# Mus musculus Ag2 (Uncharacterized protein C11orf96 homolog) [Q3UPL5]

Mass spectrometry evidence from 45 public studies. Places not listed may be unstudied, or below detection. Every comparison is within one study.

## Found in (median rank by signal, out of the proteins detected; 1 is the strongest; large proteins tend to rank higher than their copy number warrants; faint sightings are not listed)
  aorta; no. 1800 of 4800 (1 study)
  stomach; no. 2800 of 8000 (2 studies, 2400 to 3300)
  intestine; no. 2900 of 7800 (2 studies, 2000 to 3700)
  aortic root; no. 1700 of 2400 (1 study)
  lung; no. 3200 of 6600 (9 studies, middle half 2800 to 3800)
  cerebral cortex; no. 3300 of 6900 (4 studies, 2900 to 4600)
  neuroblastoma tumor; no. 3800 of 8200 (2 studies, 3300 to 4400)
  colon; no. 4100 of 8800 (3 studies, 1800 to 4300)
  liver sinusoidal endothelial cells; no. 3600 of 6500 (1 study)
  hippocampus; no. 4100 of 6700 (6 studies, 870 to 4700)
  cerebellum; no. 4000 of 6500 (2 studies, 3800 to 4200)
  spinal cord stem cell cultures; no. 4400 of 7700 (1 study)
  nucleus accumbens; no. 3700 of 5400 (1 study)
  cortex; no. 4300 of 6700 (1 study)
  brain; no. 4500 of 7500 (5 studies, 2800 to 6200)
  hippocampal neurons; no. 4800 of 8000 (1 study)
  glomeruli; no. 5700 of 9700 (1 study)
  kidney glomerulus; no. 5700 of 8800 (1 study)

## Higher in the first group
  livers of adult female mice after 24 h fasting | hepatocyte Tsc1 knockout with RagA GTP vs wild type | 1.6x (n=4)
  liver of mice | liver-specific Lonp1 knockout vs wild type | 2.7x (n=3)
  CD11b-positive microglia isolated from cerebrum of mice | APP NL-G-F knock-in vs wild type, 12 months old | 3.8x (n=3)
  sorted male germ cells from mouse testis | round spermatids vs late diplotene spermatocytes | 1.7x (n=3)

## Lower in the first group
  cultured dorsal root ganglion explants of adult wild-type mice | oxaliplatin (50 uM, 48 h) vs vehicle | 1.6x (n=4)
  primary hepatocytes isolated from mouse liver, cultured | Lrrc58 siRNA B vs scramble siRNA | 1.7x (n=5)
  primary hepatocytes isolated from liver of adult male C57BL/6NTac mice and 2D-cultured vs liver of adult male C57BL/6NTac mice | 24 h 2D culture of primary hepatocytes vs whole liver | 1.7x (n=8)
  sorted male germ cells from mouse testis | early diplotene vs late pachytene spermatocytes | 1.9x (n=3)
  subcutaneous white adipose tissue of male C57BL/6J mice | cold (5 °C) vs thermoneutral (30 °C), 3 weeks | 1.6x (n=5)

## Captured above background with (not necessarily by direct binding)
  biotin-phenol proximity-labeled streptavidin pull-downs from AAV-infected primary mouse cortical neurons | APEX2-CDK3 proximity labeling vs control AAV | quantified only in APEX2-CDK3 (n=3)
  streptavidin pull-downs from L3-L5 dorsal root ganglia of adult mice fed biotin water | Advillin-Cre TurboID vs Cre-negative control, both given biotin water | quantified only in TurboID neurons (n=8)

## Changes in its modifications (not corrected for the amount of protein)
  S108 phosphorylation (Q3UPL5): hippocampus of adult male C57BL/6N mice | pilocarpine-induced status epilepticus vs mock treatment, both 24 h after, diazepam given to both | 1.4x higher (n=4)
  S217 phosphorylation (Q3UPL5): mouse embryonic stem cells (E14TG2a) differentiated towards epiblast-like cells | 72 h of epiblast-like cell induction vs untreated | quantified only in 0 min (n=4)
  S217 phosphorylation (Q3UPL5): hippocampus of adult male C57BL/6N mice | pilocarpine-induced status epilepticus vs mock treatment, both 24 h after, diazepam given to both | 2.1x higher (n=4)
  T179 phosphorylation (Q3UPL5): hippocampus of adult male C57BL/6N mice | pilocarpine-induced status epilepticus vs mock treatment, both 24 h after, diazepam given to both | 2.1x higher (n=4)
  T183 phosphorylation (Q3UPL5): hippocampus of adult male C57BL/6N mice | pilocarpine-induced status epilepticus vs mock treatment, both 24 h after, diazepam given to both | 2.4x higher (n=4)